# Lipids in sorted microglia from 8-month-old Gpr34 knockout versus wild-type mice (negative mode)

GPR34 is a G-protein-coupled receptor found mainly on microglia that detects cytotoxic lipids. Microglia were sorted from the brains of 8-month-old Gpr34 knockout and wild-type mice, neither carrying the APP knock-in. Lipids were measured with a targeted negative-mode LC-MS/MS panel.

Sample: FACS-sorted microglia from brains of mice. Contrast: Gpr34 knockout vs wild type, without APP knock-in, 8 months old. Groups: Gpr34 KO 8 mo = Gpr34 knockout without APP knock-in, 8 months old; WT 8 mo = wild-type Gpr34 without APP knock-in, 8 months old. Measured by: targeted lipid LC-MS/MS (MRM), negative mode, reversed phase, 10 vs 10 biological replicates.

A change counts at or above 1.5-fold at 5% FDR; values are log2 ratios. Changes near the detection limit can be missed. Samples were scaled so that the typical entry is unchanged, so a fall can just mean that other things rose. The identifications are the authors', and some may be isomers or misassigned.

Of 59 compounds compared, 2 were higher and none lower in “Gpr34 KO 8 mo” than in “WT 8 mo”.

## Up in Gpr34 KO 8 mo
name	log2_ratio	same_direction_in
Palmitoleic acid	+1.0	9/10
Cholesterol sulfate	+0.7	10/10

Free palmitoleic acid and cholesterol sulfate are higher in Gpr34 knockout microglia. Free fatty acids can also be released by lipid breakdown during sample handling, so small shifts in them should be read with caution.